== Mycolicibacterium smegmatis Enoyl-CoA hydratase (MSMEG_4709) ==

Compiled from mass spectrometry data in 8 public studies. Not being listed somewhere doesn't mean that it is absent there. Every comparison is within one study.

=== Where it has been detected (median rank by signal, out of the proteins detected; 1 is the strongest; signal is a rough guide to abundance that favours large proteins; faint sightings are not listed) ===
cultured cells — rank 570 of 2800 (7 studies, 220 to 660)

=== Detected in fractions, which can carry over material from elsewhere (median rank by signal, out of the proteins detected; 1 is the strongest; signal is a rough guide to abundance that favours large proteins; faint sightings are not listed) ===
cultured cells, ribosomes — rank 270 of 3100 (1 study)
cultured cells, soluble fraction — rank 330 of 1600 (1 study)